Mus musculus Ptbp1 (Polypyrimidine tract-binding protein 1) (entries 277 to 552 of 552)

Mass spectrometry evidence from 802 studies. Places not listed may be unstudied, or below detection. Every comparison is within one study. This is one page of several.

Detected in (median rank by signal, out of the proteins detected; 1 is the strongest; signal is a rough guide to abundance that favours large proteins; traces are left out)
  brown adipose tissue; no. 1100 of 3800 (12 studies, middle half 880 to 1300)
  embryo; no. 1400 of 5400 (2 studies, 100 to 2600)
  hepatocytes; no. 1400 of 5300 (4 studies, 480 to 3800)
  heart left ventricle; no. 1200 of 4200 (5 studies, 520 to 2500)
  hippocampal neurons; no. 1600 of 7300 (2 studies, 1200 to 2000)
  suprachiasmatic nucleus; no. 750 of 1500 (1 study)
  late 2-cell embryo; no. 1400 of 5200 (2 studies, 1100 to 1800)
  heart; no. 1300 of 4100 (29 studies, middle half 1000 to 1800)
  back skin dermis; no. 880 of 1900 (1 study)
  flexor digitorum brevis muscle; no. 830 of 1700 (1 study)
  cerebellum; no. 1600 of 6000 (7 studies, 510 to 3400)
  cerebral microvessels; no. 990 of 2300 (1 study)
  oocytes and preimplantation embryos; no. 1100 of 2600 (1 study)
  cardiomyocytes; no. 1600 of 5800 (2 studies, 1400 to 1800)
  sperm; no. 1400 of 4200 (3 studies, 1100 to 1800)
  liver sinusoidal endothelial cells; no. 1700 of 6500 (1 study)
  retina; no. 1500 of 4400 (13 studies, middle half 940 to 1900)
  blood plasma; no. 830 of 1400 (2 studies, 320 to 1300)
  hippocampal slice culture; no. 920 of 1800 (1 study)
  2-cell embryo; no. 1000 of 2200 (1 study)
  4-cell embryo; no. 1000 of 2000 (3 studies, 900 to 1200)
  right ventricle; no. 1600 of 4900 (3 studies, 1600 to 2300)
  bone marrow-derived dendritic cells (Mus musculus with Murine coronavirus); no. 1200 of 2600 (1 study)
  lens fiber cells; no. 1100 of 2300 (1 study)
  late 1-cell embryo; no. 1700 of 5200 (2 studies, 1600 to 1900)
  NSC-34 cells; no. 1900 of 6300 (1 study)
  cortico-hippocampal neurons; no. 1500 of 3800 (1 study)
  primary neurons; no. 2400 of 9200 (1 study)
  left ventricle; no. 1800 of 4900 (4 studies, 1600 to 2300)
  brainstem; no. 1800 of 5000 (2 studies, 1700 to 2000)
  soleus muscle; no. 1500 of 3500 (4 studies, 1100 to 1800)
  tibialis anterior muscle; no. 1500 of 3000 (1 study)
  heart infarct border zone; no. 1500 of 2900 (1 study)
  mini-oocytes; no. 2200 of 6000 (1 study)
  mixed forebrain culture; no. 1600 of 3300 (1 study)
  MH22a cells; no. 2300 of 6300 (1 study)
  spinal cord; no. 1700 of 3400 (4 studies, 1300 to 1800)
  MII oocytes; no. 2100 of 5200 (2 studies, 1800 to 2400)
  quadriceps muscle; no. 2000 of 4200 (2 studies, 1600 to 2400)
  olfactory bulb; no. 2100 of 4800 (2 studies, 1500 to 2800)
  diaphragm; no. 2500 of 6100 (1 study)
  cortex; no. 2300 of 5400 (2 studies, 2300 to 2400)
  N9 microglia; no. 2500 of 6300 (1 study)
  cerebral cortex; no. 2300 of 5000 (9 studies, middle half 2200 to 2600)
  1-cell embryo; no. 1600 of 2500 (1 study)
  thalamus; no. 3200 of 8800 (1 study)
  brain; no. 2700 of 6000 (28 studies, middle half 1900 to 3300)
  skeletal muscle; no. 2200 of 3800 (7 studies, 1000 to 3000)
  hippocampus; no. 2500 of 4900 (25 studies, middle half 1900 to 2900)
  cortical astrocytes; no. 2900 of 6500 (1 study)
  rectus femoris muscle; no. 1900 of 2700 (1 study)
  full-grown oocytes; no. 2300 of 3800 (2 studies, 2000 to 2600)
  gastrocnemius muscle; no. 2600 of 4700 (2 studies, 2500 to 2700)
  striatum; no. 3100 of 6500 (5 studies, 2400 to 3600)
  hypothalamus; no. 3300 of 6700 (4 studies, 2300 to 3600)
  prefrontal cortex; no. 3100 of 5600 (4 studies, 2200 to 3600)
  frontal cortex; no. 3200 of 5400 (2 studies, 2900 to 3400)
  mammary xenograft tumor (Homo sapiens with Mus musculus); no. 4600 of 8100 (1 study)

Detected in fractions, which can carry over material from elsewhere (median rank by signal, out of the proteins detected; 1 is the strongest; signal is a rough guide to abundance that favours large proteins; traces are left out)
  J774 macrophages, light membranes; no. 16 of 3100 (1 study)
  pluripotent stem cells, chromatin; no. 28 of 5600 (1 study)
  early differentiated embryonic stem cells, chromatin; no. 26 of 4200 (1 study)
  embryonic stem cells, nucleus; no. 26 of 4200 (3 studies, 21 to 44)
  iKras PDAC cells, RNA-bound proteins (OOPS interface); no. 19 of 2200 (1 study)
  embryonic stem cells, nuclear extract; no. 28 of 3200 (2 studies, 23 to 32)
  liver, nucleus; no. 28 of 2800 (1 study)
  epiblast stem cells, chromatin; no. 44 of 4000 (1 study)
  liver, pericentric heterochromatin; no. 49 of 2100 (1 study)
  embryonic stem cells, chromatin; no. 62 of 3400 (6 studies, 22 to 100)
  bone marrow, membranes; no. 100 of 8500 (1 study)
  embryonic stem cells, acid-extracted histones; no. 40 of 1200 (1 study)
  Neuro-2a cells, insoluble fraction; no. 38 of 800 (1 study)
  embryonic fibroblasts, chromatin gradient fraction 4; no. 79 of 1900 (1 study)
  leptotene/zygotene spermatocytes, chromatin; no. 75 of 1700 (1 study)
  liver, extracellular matrix; no. 100 of 2800 (1 study)
  C2C12 cells, nucleus; no. 200 of 5800 (1 study)
  pachytene/diplotene/diakinesis spermatocytes, chromatin; no. 120 of 2000 (1 study)
  pancreas, soluble fraction; no. 170 of 4000 (1 study)
  thymus, ribosomes; no. 44 of 230 (1 study)
  embryonic fibroblasts, culture medium; no. 94 of 1000 (1 study)
  embryonic fibroblasts, chromatin gradient fraction 5; no. 71 of 570 (1 study)
  B16-F10 cells, protein aggregates; no. 120 of 1400 (1 study)
  liver, nuclear extract; no. 290 of 6500 (1 study)
  embryonic stem cells, cytosol; no. 210 of 3300 (1 study)
  kidney, ribosomes; no. 65 of 310 (1 study)
  hepatic stellate cells, membranes; no. 230 of 3900 (1 study)
  lung, nuclear extract; no. 320 of 7400 (1 study)
  liver, post-nuclear supernatant; no. 230 of 3800 (1 study)
  bone marrow neutrophils, neutrophil extracellular traps; no. 270 of 4600 (1 study)
  kidney, nuclear extract; no. 360 of 7200 (1 study)
  bone marrow-derived dendritic cells, phagosomes; no. 210 of 2300 (1 study)
  gonadal white adipocytes, culture medium; no. 360 of 6900 (1 study)
  brain, RNA-bound proteins (XRNAX); no. 120 of 670 (1 study)
  brain, nucleus; no. 250 of 3100 (1 study)
  bone marrow neutrophils, neutrophil extracellular traps (Mus musculus with SFTS virus); no. 300 of 4200 (1 study)
  embryonic fibroblasts, chromatin gradient fraction 3; no. 150 of 990 (1 study)
  Matrigel, extracellular matrix; no. 100 of 460 (1 study)
  mesothelial cells, membranes; no. 380 of 6000 (1 study)
  dental epithelium, nucleus; no. 230 of 2000 (1 study)
  stem cells, chromatin; no. 350 of 4300 (1 study)
  iKras PDAC cells, OOPS organic phase; no. 270 of 2600 (1 study)
  embryonic fibroblasts, chromatin gradient fraction 2; no. 230 of 1900 (1 study)
  blood plasma, extracellular vesicles; no. 210 of 1500 (1 study)
  lung, soluble fraction; no. 240 of 1900 (1 study)
  bone marrow, cytoplasm; no. 480 of 7300 (1 study)
  Engelbreth-Holm-Swarm sarcoma, extracellular matrix; no. 230 of 1600 (1 study)
  intestinal organoids, mitochondria; no. 310 of 2700 (1 study)
  induced regulatory T cells, cell surface; no. 300 of 2400 (1 study)
  Neuro-2a cells, soluble fraction; no. 220 of 1300 (1 study)
  cancer-associated fibroblasts, culture medium; no. 370 of 3400 (1 study)
  GT1-7 cells, light organelle pellet; no. 380 of 3500 (1 study)
  brain endothelial cells, culture medium; no. 300 of 2000 (1 study)
  C2C12 cells, cytoplasm; no. 560 of 6900 (1 study)
  pancreatic cancer cells, culture medium; no. 380 of 2800 (1 study)
  brain, pericentric heterochromatin; no. 380 of 2800 (1 study)
  frontal cortex, synaptosomes; no. 400 of 3000 (1 study)
  embryonic stem cells, ribosome pellet; no. 200 of 730 (1 study)
  E0771 LM2 cells, plasma membrane; no. 440 of 3300 (1 study)
  small intestinal epithelial cells, membranes; no. 600 of 6400 (1 study)
  embryonic fibroblasts, membranes; no. 470 of 3700 (1 study)
  primary hepatocytes, insoluble fraction; no. 360 of 2200 (1 study)
  kidney, extracted fraction; no. 390 of 2300 (1 study)
  MC38 cells, culture medium; no. 340 of 1800 (1 study)
  T-cell blasts, exosomes; no. 460 of 3100 (1 study)
  forebrain excitatory neurons, nucleus; no. 380 of 2100 (1 study)
  GT1-7 cells, mitochondria; no. 490 of 3400 (1 study)
  neocortex, 80S ribosomes; no. 420 of 2200 (1 study)
  macrophages, ribosomes; no. 340 of 1400 (1 study)
  hepatic stellate cells, cytosol; no. 500 of 3100 (1 study)
  MH-S cells, extracellular vesicles; no. 590 of 4300 (1 study)
  liver, membranes; no. 540 of 3500 (1 study)
  lung, insoluble fraction; no. 420 of 2000 (1 study)
  embryonic stem cells, mitotic chromosomes; no. 570 of 3100 (1 study)
  astrocytes, culture medium; no. 610 of 3400 (1 study)
  liver, cytoplasm; no. 870 of 6600 (1 study)
  splenic dendritic cells, plasma membrane; no. 400 of 1400 (1 study)
  hepatocytes, culture medium; no. 400 of 1400 (1 study)
  reprogrammed hepatocytes, culture medium; no. 450 of 1700 (1 study)
  brain microvessels, microvascular fragments; no. 1100 of 9100 (1 study)
  brain endothelial cells, extracellular vesicles; no. 860 of 4900 (1 study)
  T-cell blasts, T-cell immunological synaptosomes; no. 720 of 3300 (1 study)
  heart left ventricle, soluble fraction; no. 1000 of 5500 (1 study)
  cortical cultures, culture medium (Mus musculus with Human alphaherpesvirus 1); no. 710 of 2600 (1 study)
  tail tendon, soluble fraction; no. 770 of 2600 (1 study)
  heart, membranes; no. 1100 of 4900 (1 study)
  primary myoblasts, cytoplasm; no. 1000 of 3800 (1 study)
  retina, membranes; no. 1000 of 4200 (1 study)
  small intestinal epithelial cells, cytosol; no. 1300 of 4900 (1 study)

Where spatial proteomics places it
  nucleus, non-chromatin; E14TG2a cells
  nucleus; liver

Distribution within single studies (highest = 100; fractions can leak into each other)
  blastocyst 100, morula 37, 8-cell embryo 7, 4-cell embryo 7, down to 2-cell embryo 2
  spleen 100, lung 50, kidney 47, liver 46, down to heart 18
  kidney 100, liver 80, brain 25
  intestinal crypt (Paneth cell-enriched) 100, intestinal villus 62, intestinal smooth muscle 21
  spleen 100, thymus 100, lung 33, kidney 11
  blastocyst 100, morula 71, 8-cell embryo 42, 4-cell embryo 24, down to MII oocytes 12
  liver nucleus 100, liver pericentric heterochromatin 74, brain nucleus 11, brain pericentric heterochromatin 6
  microglia 100, cultured microglia 41, BV-2 cells 35
  cerebellum 100, hippocampus 67, cerebral cortex 49
  liver 100, kidney 93, brain 42
  bone marrow 100, spleen 97, kidney 83, liver 82, down to brain 7
  fractions of neural stem cells: nucleus 100, whole 20, cytosol 13
  septum 100, olfactory bulb 66, cerebellum 63, tectum 59, down to frontal cortex 42
  fractions of 4T1 cells: large extracellular vesicles 100, blebbisomes 65, 2800 g pellet 47, small extracellular vesicles 29, down to motile vesicles 8

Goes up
  8-cell embryo vs 4-cell embryo — mouse oocytes and preimplantation embryos — 1.8× (n=3)
  trametinib plus nintedanib (3 days) vs untreated — secreted proteins in concentrated culture supernatant of mouse 9091 pancreatic cancer cells — 2.4× (n=3)
  trametinib plus nintedanib (7 days) vs untreated — secreted proteins in concentrated culture supernatant of mouse 9091 pancreatic cancer cells — 2.2× (n=3)
  high-fat diet vs normal chow diet — aorta arch of adult male Ldlr-/- mice — 2.6× (n=5)
  blastocyst vs full-grown oocyte — blastocysts from C57BL/6J female x PWK/PhJ male mice, cultured in vitro from 8-cell embryos vs full-grown oocytes of C57BL/6J female mice — 59× (n=2)
  12 days after Trypanosoma brucei brucei infection vs before infection, in haptoglobin-knockout mice — blood plasma of haptoglobin-knockout mice — 2.4× (n=3)
  sorafenib vs DMSO — C2C12 mouse myotubes — 1.8× (n=3)
  neonatal vs normal-hearing adult — cochleae of male BALB/c mice vs cochleae of adult male BALB/c mice — 2× (n=3)
  lysolecithin lesion at 7 dpi vs no injection — corpus callosum of mice — 2.3× (n=4)
  lysolecithin lesion at 14 dpi vs no injection — corpus callosum of mice — 2.8× (n=5)
  untreated culture for 12 h vs 0 h — cultured early preimplantation embryos of mice — 3.1× (n=2)
  heterozygous Chchd10 mutant knock-in vs wild type — heart tissue of mice — 1.4× (n=4)
  unilateral ureteral obstruction vs sham operation — kidney of adult mice — 1.9× (n=5)
  late 2-cell embryo vs late 1-cell embryo — mouse oocytes and preimplantation embryos — 1.6× (n=3)
  high-fat diet, L-NAME and chronic hypoxia vs standard chow diet — left ventricle of adult mice — 1.5× (n=5)
  DEN-induced tumor vs nontumor tissue of DEN-treated mice — mitochondria isolated from liver of adult C3H/HeJ mice — 2.2× (n=9)
  NPLC0393 vs no NPLC0393, both with CCl4 — liver of male C57BL/6 mice — 1.5× (n=3)
  4F mini-oocytes (day 21) vs in vivo fully grown oocytes — oocyte-like cells (mini-oocytes) induced in culture from mouse embryonic stem cells vs fully grown oocytes collected from ovaries of mice — 2.1× (n=3)
  8F mini-oocytes (day 21) vs in vivo fully grown oocytes — oocyte-like cells (mini-oocytes) induced in culture from mouse embryonic stem cells vs fully grown oocytes collected from ovaries of mice — 5.1× (n=3)
  morula vs 8-cell embryo — mouse oocytes and pre-implantation embryos, zona pellucida removed — 5× (n=2)
  morula vs 8-cell embryo — mouse oocytes and preimplantation embryos — 1.6× (n=3)
  24 h 2D culture of primary hepatocytes vs whole liver — primary hepatocytes isolated from liver of adult male C57BL/6NTac mice and 2D-cultured vs liver of adult male C57BL/6NTac mice — 1.9× (n=8)
  IFN-γ activation vs resting — phagosomes isolated from RAW264.7 mouse macrophages — 2.9× (n=3)
  Pkp2 conditional knockout vs control — right ventricle of mice — 2.3× (n=5)
  high-fat diet, L-NAME and chronic hypoxia vs standard chow diet — right ventricle of adult mice — 1.8× (n=4)
  chronic hypoxia vs standard chow diet (normoxia) — right ventricle of adult mice — 1.6× (n=4)
  chronic hypoxia added to high-fat diet and L-NAME vs high-fat diet and L-NAME alone — right ventricle of adult mice — 1.6× (n=5)
  smooth muscle-specific LRP1 knockout vs wild type — superior mesenteric artery of 14-week-old mice — 2.3× (n=4)
  Mov10l1 conditional knockout vs littermate control — testes of adult mice — 1.5× (n=5)

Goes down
  low-quality vs standard-quality feeder layer, medium at 6 h — conditioned medium of lethally irradiated mouse 3T3-J2 fibroblast feeder cells — 3.1× (n=3)
  low-quality vs standard-quality feeder layer, medium at 16 h — conditioned medium of lethally irradiated mouse 3T3-J2 fibroblast feeder cells — 2.8× (n=3)
  activated vs naive — primary B cells from mouse lymph nodes — 1.9× (n=3)
  M1 polarisation vs M0, wild-type macrophages — conditioned medium (secretome) of cultured wild-type mouse bone marrow-derived macrophages — 1.8× (n=4)
  4 weeks vs 1 week of age — brain of C57BL/6J mice — 2.2× (n=9)
  12 weeks high-fat diet vs chow diet, in wild type — brown adipose tissue of mice — 1.4× (n=4)
  DSS colitis day 10 vs healthy — decellularized extracellular matrix of colon from mice — 1.6× (n=5)
  DSS colitis day 80 vs healthy — decellularized extracellular matrix of colon from mice — 3.8× (n=5)
  wild-type C. rodentium-attached cells (6 dpi) vs uninfected — EpCAM+ colonic epithelial cells sorted from distal colon of C57BL/6 mice — 1.6× (n=3)
  CRM12 C. rodentium-attached cells (6 dpi) vs uninfected — EpCAM+ colonic epithelial cells sorted from distal colon of C57BL/6 mice — 1.9× (n=3)
  cycloheximide (9 h) vs untreated (9 h) — cultured early preimplantation embryos of mice — 3× (n=2)
  cycloheximide (12 h) vs untreated (12 h) — cultured early preimplantation embryos of mice — 3.7× (n=2)
  high-fat diet-induced obesity vs chow-fed control — inguinal white adipose tissue of adult male C57BL/6J mice — 1.7× (n=5)
  differentiated enterocyte-like state (Wnt inhibition with IWP-2) vs crypt-like state (Wnt stimulation with CHIR99021) — mini-gut organoids grown from mouse Lgr5+ intestinal stem cells in Matrigel — 1.6× (n=3)
  differentiated (Wnt inhibition, IWP-2) vs crypt-like (Wnt stimulation, CHIR99021) — mini-gut organoids grown in Matrigel from mouse Lgr5+ intestinal stem cells — 1.5× (n=3)
  4 weeks vs 1 week of age — kidney of C57BL/6J mice — 1.8× (n=10)
  E15.5 vs E14 — neocortex lysate of CD-1 mice — 1.6× (n=3)
  P0 vs E17 — neocortex lysate of CD-1 mice — 1.8× (n=3)
  postnatal day 5 vs day 2 — oocytes isolated from mouse ovaries — 1.5× (n=6)
  beta-cell Atg7 knockout vs littermate control — islets of Langerhans from young adult mice — 1.3× (n=3)
  Ptbp1 knockout vs wild type — FACS-sorted preCFU-E progenitors (Lin- Sca-1- c-kit+ CD41- FcgRII/III- CD150+ CD105+) from mouse bone marrow — 19× (n=3)
  Ptbp1 knockout vs wild type — FACS-sorted preMegE progenitors (Lin- Sca-1- c-kit+ CD41- FcgRII/III- CD150+ CD105-) from mouse bone marrow — 18× (n=3)
  zygotene vs leptotene spermatocytes — sorted male germ cells from mouse testis — 1.5× (n=3)
  high-fat diet in low responders vs control diet — subcutaneous white adipose tissue of adult male C57BL/6 mice — 1.9× (n=5)
  exercise training vs sedentary — triceps muscle of mice — 1.6× (n=5)

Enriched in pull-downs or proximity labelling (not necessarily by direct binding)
  anti-ASPSCR1 IP vs control IgG IP — nuclear extracts of mouse alveolar soft part sarcoma tumors from a genetic mouse model — 8× (n=2)
  SMNDC1 pull-down vs control pull-down — beta-TC3 mouse pancreatic beta cells — quantified only in SMNDC1 IP (n=2)
  UV cross-linked vs non-cross-linked, wild type — RNA-bound peptides from brain cells of 12-week-old wild-type and R6/2 Huntington's disease model mice — 220× (n=5)
  UV cross-linked vs non-cross-linked, R6/2 model — RNA-bound peptides from brain cells of 12-week-old wild-type and R6/2 Huntington's disease model mice — 64× (n=5)
  FLAG-Eif4a2 isoform 1 pull-down vs empty FLAG vector — anti-FLAG pull-downs from Eif4a2-knockout mouse embryonic stem cells — 7.4× (n=3)
  Morc3-3xFLAG pull-down vs untagged control pull-down — anti-FLAG pull-downs from crosslinked chromatin of mouse embryonic stem cells — 6.9× (n=3)
  anti-ESRRB IP vs control antibody IP, asynchronous cells — control-antibody and anti-ESRRB chromatin immunoprecipitates from crosslinked mouse E14 embryonic stem cells — 9.1× (n=3)
  EU-labelled vs no-EU control, 0 h of NANOG degradation — EU-RNA click-chemistry pull-downs from mouse embryonic stem cells — 8.1× (n=3)
  EU-labelled vs no-EU control, 2 h of NANOG degradation — EU-RNA click-chemistry pull-downs from mouse embryonic stem cells — 9.3× (n=3)
  EU-labelled vs no-EU control, 6 h of NANOG degradation — EU-RNA click-chemistry pull-downs from mouse embryonic stem cells — 16× (n=3)
  wild-type SFPQ pull-down vs empty vector — co-immunoprecipitations from mouse N2A cells expressing HA-tagged human SFPQ variants or empty vector — 4.5× (n=4)
  altSFPQ pull-down vs empty vector — co-immunoprecipitations from mouse N2A cells expressing HA-tagged human SFPQ variants or empty vector — 4.1× (n=4)
  NLS-truncated SFPQ pull-down vs empty vector — co-immunoprecipitations from mouse N2A cells expressing HA-tagged human SFPQ variants or empty vector — 3.6× (n=4)
  wild-type SFPQ pull-down vs empty vector, both under oxidative stress — co-immunoprecipitations from mouse N2A cells expressing HA-tagged human SFPQ variants or empty vector — 3.2× (n=4); this study has 2 more such comparisons
  Biotin-pd7SK pull-down vs scrambled Biotin-scr control — streptavidin pull-downs with biotinylated RNA oligonucleotides from lysate of mouse NSC-34 cells — 7.4× (n=3)
  SRPK1 pull-down vs IgG control — anti-SRPK1 and control IgG immunoprecipitates from adult mouse testis lysate — 4.4× (n=3)

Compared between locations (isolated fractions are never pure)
  MoVes vs small EVs — extracellular vesicles from mouse 4T1 breast cancer cells — 3.3× lower (n=3)
  MoVes vs large EVs — extracellular vesicles from mouse 4T1 breast cancer cells — 14× lower (n=3)
  brain capillary fraction vs whole brain lysate — Mus musculus — 2.8× higher (n=4)
  isolated brain endothelial cells vs full brain tissue — Mus musculus — 10× higher (n=4)
  GFP-positive interneurons vs GFP-negative cells, both from sham mice — Mus musculus — 2.7× lower (n=6)
  GFP-positive interneurons vs GFP-negative cells, both sham — Mus musculus — 2.4× lower (n=6)
  crypt region (Paneth cell-enriched) vs smooth muscle — laser-capture microdissected regions of mouse small intestine — 4.8× higher (n=3)
  kidney vs liver — Mus musculus ribosomes — 2× higher (n=4)
  kidney vs brain — Mus musculus — 3.9× higher (n=2)
  kidney vs brain — Mus musculus — 2.2× higher (n=2)
  liver vs brain — Mus musculus — 3.2× higher (n=2)
  liver vs brain — Mus musculus — 2.4× higher (n=2)
  lung vs kidney — Mus musculus — 2.6× higher (n=3)
  nucleus vs whole cell input — mouse neural stem cells — 5.1× higher (n=4)
  nucleus vs cytosol — mouse neural stem cells — 7.5× higher (n=4)
  podocytes vs endothelial cells — Mus musculus — 1.7× lower (n=5)
  outer nuclear layer vs photoreceptor segments, in control mice — Mus musculus — 7.9× higher (n=6)
  TIS vs parental cell lysate — Mus musculus T-cell blasts — 4.9× lower (n=3)
  exosomes vs parental cell lysate — Mus musculus T-cell blasts — 1.6× lower (n=3)
  exosomes vs parental cell lysate — Mus musculus T-cell blasts — 1.8× lower (n=3)
  tendon vs central muscle — soleus muscle of mice, dissected into parts — 6.9× higher (n=4)
  tendon vs muscle-tendon junction — soleus muscle of mice, dissected into parts — 4.7× higher (n=4)

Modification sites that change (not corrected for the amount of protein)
  S139 phosphorylation (P17225): 32 °C vs 37 °C, both in 350 mOsm/l medium — quiescent primary lung fibroblasts from mice, grown to confluence in culture — 1.6× lower (n=2)
  S140 phosphorylation (P17225): Ybx1 shRNA knockdown vs non-targeting shRNA — mouse Ba/F3 pro-B cells expressing JAK2 V617F — 1.8× lower (n=4)
  S361 phosphorylation (P17225): quizartinib (24 h) vs untreated — mouse Ba/F3 cells expressing FLT3-ITD with the insertion in the juxtamembrane domain — 2.3× higher (n=4)
  S431 phosphorylation (UID46433): 1 Gy X-rays vs unirradiated, 5 min after irradiation — mouse IB10 embryonic stem cells — 4.3× lower (n=6)
  S437 phosphorylation (P17225): EPO vs untreated, wild-type JAK2 — mouse Ba/F3 pro-B cells expressing JAK2 — 1.7× higher (n=4)
  S437 phosphorylation (P17225): ruxolitinib and EPO vs EPO alone, wild-type JAK2 — mouse Ba/F3 pro-B cells expressing JAK2 — 2× lower (n=4)
  S437 phosphorylation (P17225): Ybx1 shRNA knockdown vs non-targeting shRNA — mouse Ba/F3 pro-B cells expressing JAK2 V617F — 2.3× higher (n=4)
  S437 phosphorylation (P17225): quizartinib (24 h) vs untreated — mouse Ba/F3 cells expressing FLT3-ITD with the insertion in the juxtamembrane domain — 2.4× higher (n=4)
  S437 phosphorylation (P17225): 72 h of epiblast-like cell induction vs untreated — mouse embryonic stem cells (E14TG2a) differentiated towards epiblast-like cells — 2.6× higher (n=4)
  S437 phosphorylation (P17225): 32 °C vs 37 °C, both in 350 mOsm/l medium — quiescent primary lung fibroblasts from mice, grown to confluence in culture — 4× lower (n=2)
  S457 phosphorylation (P17225): EPO vs untreated, wild-type JAK2 — mouse Ba/F3 pro-B cells expressing JAK2 — 2.6× higher (n=4)
  S457 phosphorylation (P17225): ruxolitinib and EPO vs EPO alone, wild-type JAK2 — mouse Ba/F3 pro-B cells expressing JAK2 — 3.1× lower (n=4)
  S457 phosphorylation (P17225): quizartinib (24 h) vs untreated — mouse Ba/F3 cells expressing FLT3-ITD with the insertion in the juxtamembrane domain — 5.2× higher (n=4)
  S457 phosphorylation (P17225): 72 h of epiblast-like cell induction vs untreated — mouse embryonic stem cells (E14TG2a) differentiated towards epiblast-like cells — 2.3× higher (n=4)
  S457 phosphorylation (P17225): 450 mOsm/l medium vs 350 mOsm/l control, both at 37 °C — quiescent primary lung fibroblasts from mice, grown to confluence in culture — 2.2× lower (n=2)
  S457 phosphorylation (P17225): 32 °C vs 37 °C, both in 350 mOsm/l medium — quiescent primary lung fibroblasts from mice, grown to confluence in culture — 2.8× lower (n=2)
  S499 phosphorylation (P17225): JAK2 V617F vs wild-type JAK2, both untreated — mouse Ba/F3 pro-B cells expressing JAK2 — quantified only in V617F untreated (n=4)
  S500 phosphorylation (P17225): ruxolitinib and EPO vs EPO alone, wild-type JAK2 — mouse Ba/F3 pro-B cells expressing JAK2 — 3.1× lower (n=4)
  S52 phosphorylation (P17225): 4OHT induction of cRAF-ErT2 (2 h) vs non-induced, both with DMSO — Erk1-knockout, Erk2-null mouse embryonic stem cells expressing analogue-sensitive Erk2 Q103A and inducible cRAF-ErT2 — 2.5× higher (n=3)
  S52 phosphorylation (P17225): 1-NM-PP1 vs DMSO pretreatment, both with 4OHT induction — Erk1-knockout, Erk2-null mouse embryonic stem cells expressing analogue-sensitive Erk2 Q103A and inducible cRAF-ErT2 — 2.3× lower (n=3)
  S67 phosphorylation (P17225): TNF vs untreated, both insulin-stimulated — mouse 3T3-L1 adipocytes differentiated in culture — 2.8× lower (n=4)